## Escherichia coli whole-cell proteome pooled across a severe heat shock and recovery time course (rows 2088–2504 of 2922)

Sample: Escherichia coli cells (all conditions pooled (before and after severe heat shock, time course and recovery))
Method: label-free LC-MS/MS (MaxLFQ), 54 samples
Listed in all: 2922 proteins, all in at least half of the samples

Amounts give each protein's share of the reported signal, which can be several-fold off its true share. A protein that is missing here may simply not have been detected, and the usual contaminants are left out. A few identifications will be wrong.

| Rank | Gene | Protein | Share (ppm) |
| --- | --- | --- | --- |
| 2088 | bcsG | Cellulose biosynthesis protein BcsG | 57 |
| 2089 | fxsA | UPF0716 protein FxsA | 57 |
| 2090 | bioB | Biotin synthase | 57 |
| 2091 | yhfG | Uncharacterized protein YhfG | 56 |
| 2092 | ybaV | Uncharacterized protein YbaV | 56 |
| 2093 | btuF | Vitamin B12-binding protein | 56 |
| 2094 | pptA | Tautomerase PptA | 56 |
| 2095 | ilvY | HTH-type transcriptional regulator IlvY | 56 |
| 2096 | yfiB | Putative lipoprotein YfiB | 56 |
| 2097 | panF | Sodium/pantothenate symporter | 56 |
| 2098 | gsiD | Glutathione transport system permease protein GsiD | 56 |
| 2099 | agaB | N-acetylgalactosamine-specific phosphotransferase enzyme IIB component 1 | 56 |
| 2100 | uidR | HTH-type transcriptional regulator UidR | 56 |
| 2101 | dtpB | Dipeptide and tripeptide permease B | 56 |
| 2102 | asnC | Regulatory protein AsnC | 56 |
| 2103 | nudI | Nucleoside triphosphatase NudI | 56 |
| 2104 | yhcC | Protein YhcC | 55 |
| 2105 | cdaR | Carbohydrate diacid regulator | 55 |
| 2106 | holA | DNA polymerase III subunit delta | 55 |
| 2107 | hcr | NADH oxidoreductase HCR | 55 |
| 2108 | fucU | L-fucose mutarotase | 55 |
| 2109 | leuC | 3-isopropylmalate dehydratase large subunit | 55 |
| 2110 | lplT | Lysophospholipid transporter LplT | 55 |
| 2111 | yihM | Uncharacterized protein YihM | 55 |
| 2112 | yceM | Putative oxidoreductase YceM | 55 |
| 2113 | ybdO | Uncharacterized HTH-type transcriptional regulator YbdO | 55 |
| 2114 | hrpB | ATP-dependent RNA helicase HrpB | 55 |
| 2115 | tcyL | L-cystine transport system permease protein TcyL | 55 |
| 2116 | yeiQ | Uncharacterized oxidoreductase YeiQ | 55 |
| 2117 | cheA | Chemotaxis protein CheA | 55 |
| 2118 | metF | 5,10-methylenetetrahydrofolate reductase | 55 |
| 2119 | ygaC | Uncharacterized protein YgaC | 55 |
| 2120 | znuC | Zinc import ATP-binding protein ZnuC | 54 |
| 2121 | ygiS | Probable deoxycholate-binding periplasmic protein YgiS | 54 |
| 2122 | napC | Cytochrome c-type protein NapC | 54 |
| 2123 | hyaA | Hydrogenase-1 small chain | 54 |
| 2124 | yejG | Uncharacterized protein YejG | 54 |
| 2125 | fhlA | Formate hydrogenlyase transcriptional activator FhlA | 54 |
| 2126 | allC | Allantoate amidohydrolase | 54 |
| 2127 | paaY | Phenylacetic acid degradation protein PaaY | 54 |
| 2128 | yidQ | Uncharacterized protein YidQ | 54 |
| 2129 | ycaP | UPF0702 transmembrane protein YcaP | 54 |
| 2130 | lpxK | Tetraacyldisaccharide 4'-kinase | 54 |
| 2131 | inaA | Protein InaA | 54 |
| 2132 | fucR | L-fucose operon activator | 54 |
| 2133 | ycbJ | Uncharacterized protein YcbJ | 54 |
| 2134 | nikB | Nickel transport system permease protein NikB | 54 |
| 2135 | rluE | Ribosomal large subunit pseudouridine synthase E | 54 |
| 2136 | hemD | Uroporphyrinogen-III synthase | 54 |
| 2137 | dgoD | D-galactonate dehydratase | 53 |
| 2138 | folK | 2-amino-4-hydroxy-6-hydroxymethyldihydropteridine pyrophosphokinase | 53 |
| 2139 | ydcK | Uncharacterized acetyltransferase YdcK | 53 |
| 2140 | ydbH | Probable phospholipid transport protein YdbH | 53 |
| 2141 | ubiU | Ubiquinone biosynthesis protein UbiU | 53 |
| 2142 | panE | 2-dehydropantoate 2-reductase | 53 |
| 2143 | bsmA | Lipoprotein BsmA | 53 |
| 2144 | pdeR | Cyclic di-GMP phosphodiesterase PdeR | 53 |
| 2145 | ftsB | Cell division protein FtsB | 53 |
| 2146 | tatD | 3'-5' ssDNA/RNA exonuclease TatD | 52 |
| 2147 | btuR | Corrinoid adenosyltransferase | 52 |
| 2148 | pdeK | Probable cyclic di-GMP phosphodiesterase PdeK | 52 |
| 2149 | thiE | Thiamine-phosphate synthase | 52 |
| 2150 | gatR | Putative galactitol utilization operon repressor | 52 |
| 2151 | exoX | Exodeoxyribonuclease 10 | 52 |
| 2152 | cheY | Chemotaxis protein CheY | 52 |
| 2153 | allA | Ureidoglycolate lyase | 52 |
| 2154 | yddM | Uncharacterized HTH-type transcriptional regulator YddM | 52 |
| 2155 | aegA | Putative oxidoreductase AegA | 52 |
| 2156 | apbE | FAD:protein FMN transferase | 52 |
| 2157 | fhuA | Ferrichrome outer membrane transporter/phage receptor | 52 |
| 2158 | moaD | Molybdopterin synthase sulfur carrier subunit | 52 |
| 2159 | yciC | UPF0259 membrane protein YciC | 51 |
| 2160 | actP | Cation/acetate symporter ActP | 51 |
| 2161 | fliA | RNA polymerase sigma factor FliA | 51 |
| 2162 | patA | Putrescine aminotransferase | 51 |
| 2163 | ybhS | Probable multidrug ABC transporter permease YbhS | 51 |
| 2164 | potB | Spermidine/putrescine transport system permease protein PotB | 51 |
| 2165 | intR | Prophage integrase IntR | 51 |
| 2166 | eutL | Bacterial microcompartment shell protein EutL | 51 |
| 2167 | phoR | Phosphate regulon sensor protein PhoR | 51 |
| 2168 | folM | Dihydromonapterin reductase | 51 |
| 2169 | gltP | Proton/glutamate-aspartate symporter | 51 |
| 2170 | amiD | N-acetylmuramoyl-L-alanine amidase AmiD | 51 |
| 2171 | fecE | Fe(3+) dicitrate transport ATP-binding protein FecE | 51 |
| 2172 | abpB | Anti-bacteriophage protein B | 51 |
| 2173 | sgcQ | Putative sgc region protein SgcQ | 51 |
| 2174 | citE | Citrate lyase subunit beta | 51 |
| 2175 | rbsD | D-ribose pyranase | 50 |
| 2176 | ybhK | Putative gluconeogenesis factor | 50 |
| 2177 | kdpD | Sensor protein KdpD | 50 |
| 2178 | yhbP | UPF0306 protein YhbP | 50 |
| 2179 | ccmE | Cytochrome c-type biogenesis protein CcmE | 50 |
| 2180 | yegR | Uncharacterized protein YegR | 50 |
| 2181 | nth | Endonuclease III | 50 |
| 2182 | hisP | Histidine/lysine/arginine/ornithine transport ATP-binding protein HisP | 50 |
| 2183 | pgsA | CDP-diacylglycerol--glycerol-3-phosphate 3-phosphatidyltransferase | 50 |
| 2184 | ymdF | Uncharacterized protein YmdF | 50 |
| 2185 | mocA | Molybdenum cofactor cytidylyltransferase | 50 |
| 2186 | trpC | Tryptophan biosynthesis protein TrpCF | 50 |
| 2187 | ebgA | Evolved beta-galactosidase subunit alpha | 50 |
| 2188 | pabB | Aminodeoxychorismate synthase component 1 | 50 |
| 2189 | ydjL | Uncharacterized zinc-type alcohol dehydrogenase-like protein YdjL | 50 |
| 2190 | yqiB | Uncharacterized protein YqiB | 50 |
| 2191 | ybaE | Uncharacterized protein YbaE | 50 |
| 2192 | glcE | Glycolate oxidase subunit GlcE | 50 |
| 2193 | mmuM | Homocysteine S-methyltransferase | 50 |
| 2194 | ydjJ | Uncharacterized zinc-type alcohol dehydrogenase-like protein YdjJ | 49 |
| 2195 | brnQ | Branched-chain amino acid permease BrnQ | 49 |
| 2196 | cdh | CDP-diacylglycerol pyrophosphatase | 49 |
| 2197 | yigZ | IMPACT family member YigZ | 49 |
| 2198 | ruvC | Crossover junction endodeoxyribonuclease RuvC | 49 |
| 2199 | ftsL | Cell division protein FtsL | 49 |
| 2200 | yiaJ | DNA-binding transcriptional repressor YiaJ | 49 |
| 2201 | recB | RecBCD enzyme subunit RecB | 49 |
| 2202 | ccp | Cytochrome c peroxidase Ccp | 49 |
| 2203 | bluR | HTH-type transcriptional repressor BluR | 49 |
| 2204 | hybB | Probable Ni/Fe-hydrogenase 2 b-type cytochrome subunit | 48 |
| 2205 | ebgR | HTH-type transcriptional regulator EbgR | 48 |
| 2206 | ynfC | UPF0257 lipoprotein YnfC | 48 |
| 2207 | fabZ | 3-hydroxyacyl-[acyl-carrier-protein] dehydratase FabZ | 48 |
| 2208 | pqqL | Probable zinc protease PqqL | 48 |
| 2209 | rssA | NTE family protein RssA | 48 |
| 2210 | ybcW | Uncharacterized protein YbcW | 48 |
| 2211 | dmlA | D-malate dehydrogenase [decarboxylating] | 48 |
| 2212 | lrhA | Probable HTH-type transcriptional regulator LrhA | 48 |
| 2213 | yciG | Uncharacterized protein YciG | 48 |
| 2214 | ydcT | Uncharacterized ABC transporter ATP-binding protein YdcT | 48 |
| 2215 | ypjD | Inner membrane protein YpjD | 48 |
| 2216 | metI | D-methionine transport system permease protein MetI | 48 |
| 2217 | dgcP | Diguanylate cyclase DgcP | 48 |
| 2218 | bcsE | Cyclic di-GMP binding protein BcsE | 48 |
| 2219 | dsdC | HTH-type transcriptional regulator DsdC | 48 |
| 2220 | digH | Glycosyl hydrolase DigH | 47 |
| 2221 | relE | mRNA interferase toxin RelE | 47 |
| 2222 | argB | Acetylglutamate kinase | 47 |
| 2223 | fdhD | Sulfur carrier protein FdhD | 47 |
| 2224 | nrfA | Cytochrome c-552 | 47 |
| 2225 | ssuE | FMN reductase (NADPH) | 47 |
| 2226 | ybcH | Uncharacterized protein YbcH | 47 |
| 2227 | sufA | Iron-sulfur cluster assembly protein SufA | 47 |
| 2228 | dsdX | D-serine transporter DsdX | 47 |
| 2229 | yafD | UPF0294 protein YafD | 47 |
| 2230 | nikD | Nickel import ATP-binding protein NikD | 47 |
| 2231 | gntT | High-affinity gluconate transporter | 47 |
| 2232 | atpE | ATP synthase subunit c | 47 |
| 2233 | ssnA | Putative aminohydrolase SsnA | 47 |
| 2234 | rtcB | RNA-splicing ligase RtcB | 46 |
| 2235 | yffR | Uncharacterized protein YffR | 46 |
| 2236 | cysC | Adenylyl-sulfate kinase | 46 |
| 2237 | ypfG | Uncharacterized protein YpfG | 46 |
| 2238 | entE | Enterobactin synthase component E | 46 |
| 2239 | wecA | Undecaprenyl-phosphate alpha-N-acetylglucosaminyl 1-phosphate transferase | 46 |
| 2240 | dacD | D-alanyl-D-alanine carboxypeptidase DacD | 46 |
| 2241 | lysA | Diaminopimelate decarboxylase | 46 |
| 2242 | yiaU | Uncharacterized HTH-type transcriptional regulator YiaU | 46 |
| 2243 | pflD | Probable dehydratase PflD | 46 |
| 2244 | intS | Prophage integrase IntS | 46 |
| 2245 | coaE | Dephospho-CoA kinase | 46 |
| 2246 | flgL | Flagellar hook-associated protein 3 | 46 |
| 2247 | traN | Mating pair stabilization protein TraN | 46 |
| 2248 | rnk | Regulator of nucleoside diphosphate kinase | 46 |
| 2249 | cirA | Colicin I receptor | 46 |
| 2250 | rhmD | L-rhamnonate dehydratase | 46 |
| 2251 | ycjR | 3-dehydro-D-guloside 4-epimerase | 46 |
| 2252 | mtlR | Mannitol operon repressor | 46 |
| 2253 | wecF | TDP-N-acetylfucosamine:lipid II N-acetylfucosaminyltransferase | 46 |
| 2254 | eptB | Kdo(2)-lipid A phosphoethanolamine 7''-transferase | 45 |
| 2255 | cof | HMP-PP phosphatase | 45 |
| 2256 | kdpE | KDP operon transcriptional regulatory protein KdpE | 45 |
| 2257 | aroL | Shikimate kinase 2 | 45 |
| 2258 | dhaR | PTS-dependent dihydroxyacetone kinase operon regulatory protein | 45 |
| 2259 | fimC | Chaperone protein FimC | 45 |
| 2260 | lpxH | UDP-2,3-diacylglucosamine hydrolase | 45 |
| 2261 | frwB | PTS system fructose-like EIIB component 2 | 45 |
| 2262 | mpaA | Murein peptide amidase A | 45 |
| 2263 | napB | Periplasmic nitrate reductase, electron transfer subunit | 45 |
| 2264 | fdhF | Formate dehydrogenase H | 45 |
| 2265 | ybaP | Uncharacterized protein YbaP | 45 |
| 2266 | glcC | Glc operon transcriptional activator | 45 |
| 2267 | ydfI | Uncharacterized oxidoreductase YdfI | 45 |
| 2268 | ogt | Methylated-DNA--protein-cysteine methyltransferase | 45 |
| 2269 | ascG | HTH-type transcriptional regulator AscG | 45 |
| 2270 | srlA | PTS system glucitol/sorbitol-specific EIIC component | 45 |
| 2271 | mazF | Endoribonuclease toxin MazF | 45 |
| 2272 | lgoD | L-galactonate-5-dehydrogenase | 45 |
| 2273 | flhD | Flagellar transcriptional regulator FlhD | 44 |
| 2274 | aat | Leucyl/phenylalanyl-tRNA--protein transferase | 44 |
| 2275 | yjhH | Probable 2-dehydro-3-deoxy-D-pentonate aldolase YjhH | 44 |
| 2276 | cecR | HTH-type transcriptional dual regulator CecR | 44 |
| 2277 | comR | HTH-type transcriptional repressor ComR | 44 |
| 2278 | yqiK | Flotillin family inner membrane protein YqiK | 44 |
| 2279 | rbsR | Ribose operon repressor | 44 |
| 2280 | yhfK | Uncharacterized protein YhfK | 44 |
| 2281 | rclR | RCS-specific HTH-type transcriptional activator RclR | 44 |
| 2282 | fhuD | Iron(3+)-hydroxamate-binding protein FhuD | 44 |
| 2283 | bdcR | HTH-type transcriptional repressor BdcR | 44 |
| 2284 | bcsC | Cellulose synthase operon protein C | 44 |
| 2285 | nanQ | N-acetylneuraminate anomerase NanQ | 43 |
| 2286 | yccS | Inner membrane protein YccS | 43 |
| 2287 | narX | Nitrate/nitrite sensor protein NarX | 43 |
| 2288 | yhfZ | Uncharacterized protein YhfZ | 43 |
| 2289 | yfjD | UPF0053 inner membrane protein YfjD | 43 |
| 2290 | cobT | Nicotinate-nucleotide--dimethylbenzimidazole phosphoribosyltransferase | 43 |
| 2291 | fliN | Flagellar motor switch protein FliN | 43 |
| 2292 | ptsA | Multiphosphoryl transfer protein 2 | 43 |
| 2293 | fumD | Fumarase D | 43 |
| 2294 | yjhG | D-xylonate dehydratase YjhG | 43 |
| 2295 | sstT | Serine/threonine transporter SstT | 43 |
| 2296 | yqjK | Uncharacterized protein YqjK | 43 |
| 2297 | yniB | Uncharacterized protein YniB | 43 |
| 2298 | yqhC | HTH-type transcriptional regulator YqhC | 42 |
| 2299 | mscS | Small-conductance mechanosensitive channel | 42 |
| 2300 | mrdB | Peptidoglycan glycosyltransferase MrdB | 42 |
| 2301 | mcrB | Type IV methyl-directed restriction enzyme EcoKMcrB subunit | 42 |
| 2302 | yicS | Uncharacterized protein YicS | 42 |
| 2303 | entA | 2,3-dihydro-2,3-dihydroxybenzoate dehydrogenase | 42 |
| 2304 | astA | Arginine N-succinyltransferase | 42 |
| 2305 | yecN | Inner membrane protein YecN | 42 |
| 2306 | yahF | Uncharacterized protein YahF | 42 |
| 2307 | pqqU | Pyrroloquinoline quinone transporter | 41 |
| 2308 | malI | Maltose regulon regulatory protein MalI | 41 |
| 2309 | tmcA | tRNA(Met) cytidine acetyltransferase TmcA | 41 |
| 2310 | leuA | 2-isopropylmalate synthase | 41 |
| 2311 | mltC | Membrane-bound lytic murein transglycosylase C | 41 |
| 2312 | argF | Ornithine carbamoyltransferase subunit F | 41 |
| 2313 | hprS | Sensor histidine kinase HprS | 41 |
| 2314 | kptA | RNA 2'-phosphotransferase | 41 |
| 2315 | rlmC | 23S rRNA (uracil(747)-C(5))-methyltransferase RlmC | 41 |
| 2316 | hda | DnaA regulatory inactivator Hda | 41 |
| 2317 | recQ | ATP-dependent DNA helicase RecQ | 41 |
| 2318 | dinF | DNA damage-inducible protein F | 41 |
| 2319 | creC | Sensor protein CreC | 41 |
| 2320 | ulaC | Ascorbate-specific PTS system EIIA component | 41 |
| 2321 | yacC | Uncharacterized protein YacC | 41 |
| 2322 | fimA | Type-1 fimbrial protein, A chain | 41 |
| 2323 | glrR | Transcriptional regulatory protein GlrR | 41 |
| 2324 | thiM | Hydroxyethylthiazole kinase | 41 |
| 2325 | waaL | O-antigen ligase | 40 |
| 2326 | hemA | Glutamyl-tRNA reductase | 40 |
| 2327 | acrR | HTH-type transcriptional regulator AcrR | 40 |
| 2328 | yoaH | UPF0181 protein YoaH | 40 |
| 2329 | yegH | UPF0053 protein YegH | 40 |
| 2330 | paoD | Molybdenum cofactor insertion chaperone PaoD | 40 |
| 2331 | yciU | Putative double-stranded DNA mimic protein YciU | 40 |
| 2332 | ybgA | Uncharacterized protein YbgA | 40 |
| 2333 | nhoA | Arylamine N-acetyltransferase | 40 |
| 2334 | basS | Sensor protein BasS | 40 |
| 2335 | flgK | Flagellar hook-associated protein 1 | 40 |
| 2336 | ispD | 2-C-methyl-D-erythritol 4-phosphate cytidylyltransferase | 40 |
| 2337 | dcuS | Sensor histidine kinase DcuS | 40 |
| 2338 | fliZ | Regulator of sigma S factor FliZ | 40 |
| 2339 | xynR | HTH-type transcriptional regulator XynR | 40 |
| 2340 | nikE | Nickel import ATP-binding protein NikE | 40 |
| 2341 | atoC | Regulatory protein AtoC | 40 |
| 2342 | ivbL | ilv operon leader peptide | 39 |
| 2343 | kdpB | Potassium-transporting ATPase ATP-binding subunit | 39 |
| 2344 | ybaQ | Uncharacterized HTH-type transcriptional regulator YbaQ | 39 |
| 2345 | ycjW | Uncharacterized HTH-type transcriptional regulator YcjW | 39 |
| 2346 | hemW | Heme chaperone HemW | 39 |
| 2347 | pabC | Aminodeoxychorismate lyase | 39 |
| 2348 | dmlR | HTH-type transcriptional regulator DmlR | 39 |
| 2349 | yeaE | Methylglyoxal reductase YeaE | 39 |
| 2350 | dgcQ | Probable diguanylate cyclase DgcQ | 39 |
| 2351 | pdeI | Probable cyclic di-GMP phosphodiesterase PdeI | 39 |
| 2352 | anmK | Anhydro-N-acetylmuramic acid kinase | 39 |
| 2353 | diaA | DnaA initiator-associating protein DiaA | 38 |
| 2354 | yegJ | Uncharacterized protein YegJ | 38 |
| 2355 | dppB | Dipeptide transport system permease protein DppB | 38 |
| 2356 | yfhG | Uncharacterized protein YfhG | 38 |
| 2357 | waaP | Lipopolysaccharide core heptose(I) kinase WaaP | 38 |
| 2358 | fixA | Protein FixA | 38 |
| 2359 | mngR | Mannosyl-D-glycerate transport/metabolism system repressor MngR | 38 |
| 2360 | yehX | Glycine betaine uptake system ATP-binding protein YehX | 38 |
| 2361 | zapC | Cell division protein ZapC | 38 |
| 2362 | casC | CRISPR system Cascade subunit CasC | 38 |
| 2363 | ubiA | 4-hydroxybenzoate octaprenyltransferase | 38 |
| 2364 | smrA | Probable DNA endonuclease SmrA | 38 |
| 2365 | yobD | UPF0266 membrane protein YobD | 38 |
| 2366 | sbmA | Peptide antibiotic transporter SbmA | 38 |
| 2367 | ampG | Anhydromuropeptide permease | 37 |
| 2368 | nadD | Nicotinate-nucleotide adenylyltransferase | 37 |
| 2369 | yafN | Antitoxin YafN | 37 |
| 2370 | sbcD | Nuclease SbcCD subunit D | 37 |
| 2371 | cvrA | K(+)/H(+) antiporter NhaP2 | 37 |
| 2372 | pldB | Lysophospholipase L2 | 37 |
| 2373 | ydeK | Uncharacterized lipoprotein YdeK | 37 |
| 2374 | ykfB | Uncharacterized protein YkfB | 37 |
| 2375 | fryB | PTS system fructose-like EIIB component 1 | 37 |
| 2376 | malZ | Maltodextrin glucosidase | 37 |
| 2377 | rclB | Uncharacterized protein RclB | 37 |
| 2378 | ygdG | Flap endonuclease Xni | 37 |
| 2379 | nfrB | Bacteriophage adsorption protein B | 37 |
| 2380 | fimB | Type 1 fimbriae regulatory protein FimB | 37 |
| 2381 | yihV | Sulfofructose kinase | 37 |
| 2382 | chbG | Chitooligosaccharide deacetylase ChbG | 37 |
| 2383 | acpT | 4'-phosphopantetheinyl transferase AcpT | 37 |
| 2384 | glgS | Surface composition regulator | 37 |
| 2385 | dosC | Diguanylate cyclase DosC | 37 |
| 2386 | pgpB | Phosphatidylglycerophosphatase B | 37 |
| 2387 | pstA | Phosphate transport system permease protein PstA | 37 |
| 2388 | mdtC | Multidrug resistance protein MdtC | 37 |
| 2389 | ydiY | Uncharacterized protein YdiY | 37 |
| 2390 | norR | Anaerobic nitric oxide reductase transcription regulator NorR | 37 |
| 2391 | ybiW | Probable dehydratase YbiW | 36 |
| 2392 | gadW | HTH-type transcriptional regulator GadW | 36 |
| 2393 | yjcE | Uncharacterized Na(+)/H(+) exchanger YjcE | 36 |
| 2394 | pabA | Aminodeoxychorismate synthase component 2 | 36 |
| 2395 | yihL | Uncharacterized HTH-type transcriptional regulator YihL | 36 |
| 2396 | arnB | UDP-4-amino-4-deoxy-L-arabinose--oxoglutarate aminotransferase | 36 |
| 2397 | ygcP | Uncharacterized protein YgcP | 36 |
| 2398 | melR | Melibiose operon regulatory protein | 36 |
| 2399 | pdeN | Probable cyclic di-GMP phosphodiesterase PdeN | 36 |
| 2400 | ybhF | Probable multidrug ABC transporter ATP-binding protein YbhF | 36 |
| 2401 | galP | Galactose-proton symporter | 36 |
| 2402 | syd | Protein Syd | 36 |
| 2403 | flxA | Protein FlxA | 36 |
| 2404 | ybbP | Uncharacterized ABC transporter permease YbbP | 36 |
| 2405 | yedJ | Uncharacterized protein YedJ | 36 |
| 2406 | nadB | L-aspartate oxidase | 36 |
| 2407 | yqeB | Uncharacterized protein YqeB | 36 |
| 2408 | aroM | Protein AroM | 36 |
| 2409 | yhfS | Uncharacterized protein YhfS | 36 |
| 2410 | ycaK | Uncharacterized NAD(P)H oxidoreductase YcaK | 36 |
| 2411 | rimI | [Ribosomal protein bS18]-alanine N-acetyltransferase | 36 |
| 2412 | ltaE | Low specificity L-threonine aldolase | 36 |
| 2413 | yjhP | Uncharacterized protein YjhP | 36 |
| 2414 | yajI | Uncharacterized lipoprotein YajI | 35 |
| 2415 | ygjH | tRNA-binding protein YgjH | 35 |
| 2416 | yraR | Putative NAD(P)-binding protein YraR | 35 |
| 2417 | mepM | Murein DD-endopeptidase MepM | 35 |
| 2418 | narI | Respiratory nitrate reductase 1 gamma chain | 35 |
| 2419 | tusC | Protein TusC | 35 |
| 2420 | manC | Mannose-1-phosphate guanylyltransferase | 35 |
| 2421 | yobB | Uncharacterized protein YobB | 35 |
| 2422 | rimL | Ribosomal-protein-serine acetyltransferase | 35 |
| 2423 | plsY | Probable glycerol-3-phosphate acyltransferase | 35 |
| 2424 | dinD | DNA damage-inducible protein D | 35 |
| 2425 | ynfL | Uncharacterized HTH-type transcriptional regulator YnfL | 35 |
| 2426 | ymfI | Uncharacterized protein YmfI | 35 |
| 2427 | dicC | Repressor protein of division inhibition gene dicB | 35 |
| 2428 | nudG | CTP pyrophosphohydrolase | 35 |
| 2429 | yihT | Sulfofructosephosphate aldolase | 35 |
| 2430 | hcp | Hydroxylamine reductase | 35 |
| 2431 | aaaT | L-amino acid N-acetyltransferase AaaT | 35 |
| 2432 | yphF | ABC transporter periplasmic-binding protein YphF | 35 |
| 2433 | gltS | Sodium/glutamate symporter | 34 |
| 2434 | ypeB | Uncharacterized protein YpeB | 34 |
| 2435 | torR | TorCAD operon transcriptional regulatory protein TorR | 34 |
| 2436 | mdlA | Multidrug resistance-like ATP-binding protein MdlA | 34 |
| 2437 | galS | HTH-type transcriptional regulator GalS | 34 |
| 2438 | ynjA | Uncharacterized protein YnjA | 34 |
| 2439 | yieH | 6-phosphogluconate phosphatase | 34 |
| 2440 | metAS | Homoserine O-succinyltransferase | 34 |
| 2441 | nmpC | Putative outer membrane porin protein NmpC | 34 |
| 2442 | soxR | Redox-sensitive transcriptional activator SoxR | 34 |
| 2443 | yfdC | Inner membrane protein YfdC | 34 |
| 2444 | yjhI | Uncharacterized HTH-type transcriptional regulator YjhI | 34 |
| 2445 | yejF | Uncharacterized ABC transporter ATP-binding protein YejF | 34 |
| 2446 | ygfM | Uncharacterized protein YgfM | 34 |
| 2447 | xylR | Xylose operon regulatory protein | 34 |
| 2448 | yfeW | Putative D-alanyl-D-alanine carboxypeptidase | 34 |
| 2449 | mnaT | L-amino acid N-acyltransferase MnaT | 34 |
| 2450 | astB | N-succinylarginine dihydrolase | 34 |
| 2451 | ydhX | Uncharacterized ferredoxin-like protein YdhX | 34 |
| 2452 | yfhH | Uncharacterized HTH-type transcriptional regulator YfhH | 34 |
| 2453 | alsE | D-allulose-6-phosphate 3-epimerase | 34 |
| 2454 | fucK | L-fuculokinase | 34 |
| 2455 | ydjH | Uncharacterized sugar kinase YdjH | 34 |
| 2456 | nudB | Dihydroneopterin triphosphate diphosphatase | 34 |
| 2457 | ubiT | Ubiquinone biosynthesis accessory factor UbiT | 33 |
| 2458 | phoA | Alkaline phosphatase | 33 |
| 2459 | dosP | Oxygen sensor protein DosP | 33 |
| 2460 | yfeD | Uncharacterized protein YfeD | 33 |
| 2461 | thiD | Hydroxymethylpyrimidine/phosphomethylpyrimidine kinase | 33 |
| 2462 | yajR | Inner membrane transport protein YajR | 33 |
| 2463 | chiA | Probable bifunctional chitinase/lysozyme | 33 |
| 2464 | uspB | Universal stress protein B | 33 |
| 2465 | queG | Epoxyqueuosine reductase | 33 |
| 2466 | ybbC | Uncharacterized protein YbbC | 33 |
| 2467 | acpH | Acyl carrier protein phosphodiesterase | 33 |
| 2468 | livK | Leucine-specific-binding protein | 33 |
| 2469 | araC | Arabinose operon regulatory protein | 33 |
| 2470 | nlpC | Probable endopeptidase NlpC | 33 |
| 2471 | yjbB | Putative inorganic phosphate export protein YjbB | 32 |
| 2472 | fldB | Flavodoxin 2 | 32 |
| 2473 | viaA | Regulatory protein ViaA | 32 |
| 2474 | btsS | Sensor histidine kinase BtsS | 32 |
| 2475 | tusD | Sulfurtransferase TusD | 32 |
| 2476 | nemR | HTH-type transcriptional repressor NemR | 32 |
| 2477 | dcuC | Anaerobic C4-dicarboxylate transporter DcuC | 32 |
| 2478 | leuD | 3-isopropylmalate dehydratase small subunit | 32 |
| 2479 | yoaA | ATP-dependent DNA helicase YoaA | 32 |
| 2480 | gsiC | Glutathione transport system permease protein GsiC | 32 |
| 2481 | basR | Transcriptional regulatory protein BasR | 32 |
| 2482 | hyuA | D-phenylhydantoinase | 32 |
| 2483 | cusS | Sensor histidine kinase CusS | 32 |
| 2484 | yeeA | Inner membrane protein YeeA | 32 |
| 2485 | pnuC | Nicotinamide riboside transporter PnuC | 32 |
| 2486 | yqeF | Probable acetyl-CoA acetyltransferase | 32 |
| 2487 | zraR | Transcriptional regulatory protein ZraR | 32 |
| 2488 | rssB | Regulator of RpoS | 32 |
| 2489 | sapB | Putrescine export system permease protein SapB | 32 |
| 2490 | yagL | Uncharacterized protein YagL | 32 |
| 2491 | yphC | Uncharacterized zinc-type alcohol dehydrogenase-like protein YphC | 32 |
| 2492 | cheZ | Protein phosphatase CheZ | 32 |
| 2493 | tsuA | Thiosulfate transporter TsuA | 32 |
| 2494 | ptsO | Phosphocarrier protein NPr | 32 |
| 2495 | yhcO | Uncharacterized protein YhcO | 32 |
| 2496 | bcr | Bicyclomycin resistance protein | 32 |
| 2497 | ilvI | Acetolactate synthase isozyme 3 large subunit | 32 |
| 2498 | insE1 | Transposase InsE for insertion sequence IS3A | 32 |
| 2499 | entH | Proofreading thioesterase EntH | 32 |
| 2500 | rcdA | HTH-type transcriptional regulator RcdA | 31 |
| 2501 | ydbL | Probable chaperone-like protein YdbL | 31 |
| 2502 | rsxD | Ion-translocating oxidoreductase complex subunit D | 31 |
| 2503 | recN | DNA repair protein RecN | 31 |
| 2504 | agaS | Putative D-galactosamine-6-phosphate deaminase AgaS | 31 |